Title: Arabidopsis thaliana Starch synthase 1, chloroplastic/amyloplastic (SS1) [Q9FNF2]

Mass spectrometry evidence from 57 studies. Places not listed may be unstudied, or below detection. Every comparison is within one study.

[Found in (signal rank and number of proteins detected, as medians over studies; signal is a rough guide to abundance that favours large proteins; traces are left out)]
• cell suspension culture; #820 of 4800 (1 study)
• leaf; #650 of 2500 (15 studies, middle half 500 to 840)
• shoot; #970 of 4400 (5 studies, 690 to 1900)
• rosette; #900 of 3100 (4 studies, 420 to 2000)
• mature pollen; #1000 of 3700 (1 study)
• cultured cells; #1100 of 3100 (2 studies, 760 to 1400)
• seedling; #1300 of 4200 (18 studies, middle half 1200 to 1600)
• leaf epidermis; #1300 of 3700 (1 study)
• whole plant; #1500 of 4600 (5 studies, 1100 to 3200)
• seedling (Arabidopsis thaliana with Actinacidiphila bryophytorum); #1300 of 2400 (1 study)
• seedling (Arabidopsis thaliana with Actinacidiphila cocklensis); #1300 of 2400 (1 study)
• leaf epidermis (Arabidopsis thaliana with Fusarium graminearum); #1800 of 3600 (1 study)
• seed; #3400 of 7800 (1 study)
• root; #3300 of 5700 (4 studies, 2500 to 4800)

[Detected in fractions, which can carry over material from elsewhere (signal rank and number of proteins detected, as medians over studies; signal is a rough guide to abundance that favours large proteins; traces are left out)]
• leaf, ammonium sulfate fraction; #80 of 1300 (1 study)
• leaf, cell wall; #120 of 2300 (1 study)
• cell suspension culture, soluble fraction; #490 of 6000 (1 study)
• leaf, chloroplasts; #400 of 1400 (1 study)
• chloroplasts; #800 of 3700 (1 study)

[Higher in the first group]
• 24 h white light vs 0 h (etiolated) — whole seedlings of Arabidopsis thaliana Col-0 grown 3 days in the dark — 1.8× (n=3)
• 48 h white light vs 0 h (etiolated) — whole seedlings of Arabidopsis thaliana Col-0 grown 3 days in the dark — 3.1× (n=3)
• 72 h white light vs 0 h (etiolated) — whole seedlings of Arabidopsis thaliana Col-0 grown 3 days in the dark — 4.1× (n=3)
• 96 h white light vs 0 h (etiolated) — whole seedlings of Arabidopsis thaliana Col-0 grown 3 days in the dark — 4.6× (n=3)

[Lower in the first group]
• pNHP1 line vs wild type — leaves of 28-day-old Arabidopsis thaliana plants — 1.6× (n=3)
• pNHP2 line vs wild type — leaves of 28-day-old Arabidopsis thaliana plants — 1.6× (n=3)
• 150 mM NaCl for 2 days vs untreated, in Col-0 — seedlings of Arabidopsis thaliana Col-0 — 1.6× (n=3)
• lincomycin vs untreated, in Col-0 — 6-day-old Arabidopsis thaliana Col-0 seedlings — 2.1× (n=3)
• carbon starvation vs control with carbon, in atg5 knockout — Arabidopsis thaliana plants — 1.5× (n=4)
• carbon starvation vs control with carbon, in atg8 nine-gene mutant — Arabidopsis thaliana plants — 1.6× (n=4)